## Rattus norvegicus Cytosolic iron-sulfur assembly component 3 (Ciao3)

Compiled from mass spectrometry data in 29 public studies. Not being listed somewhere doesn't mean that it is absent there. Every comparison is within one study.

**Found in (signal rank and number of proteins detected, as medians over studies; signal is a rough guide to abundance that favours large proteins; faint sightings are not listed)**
• primitive heart tube | no. 2000 of 7100 (1 study)
• INS-1 832/13 cells | no. 1600 of 3200 (1 study)
• cardiomyocytes | no. 2300 of 5500 (1 study)
• liver | no. 1900 of 3500 (5 studies, 1100 to 2900)
• heart left ventricle | no. 2000 of 3400 (3 studies, 1900 to 2100)
• heart primordium | no. 2900 of 7200 (1 study)
• heart | no. 2300 of 4400 (7 studies, 1100 to 2800)
• kidney tubules | no. 2800 of 5900 (1 study)
• frontal cortex | no. 3000 of 6700 (1 study)
• INS-1 cells | no. 2800 of 5000 (1 study)
• kidney | no. 3100 of 6200 (4 studies, 1800 to 3700)
• glomerulus | no. 3500 of 6200 (1 study)
• trigeminal ganglion | no. 3200 of 4800 (1 study)
• spinal cord | no. 4000 of 6700 (2 studies, 3900 to 4000)
• hippocampus | no. 4300 of 8000 (3 studies, 2300 to 4800)
• INS-1E cells | no. 5100 of 10000 (1 study)

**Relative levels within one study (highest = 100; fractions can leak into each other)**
• fractions of INS-1E cells: cytoplasm 100, whole 43, nucleus 6, membranes 3

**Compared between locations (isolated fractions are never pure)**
• Rattus norvegicus INS-1E cells | cytoplasm vs total lysate | 1.7× higher (n=3)
• Rattus norvegicus INS-1E cells | membrane fraction vs total lysate | 16× lower (n=3)
• Rattus norvegicus INS-1E cells | nucleus vs total lysate | 7.8× lower (n=3)
• Rattus norvegicus | skeletal muscle vs heart | 2.2× higher (n=8, technical repeats)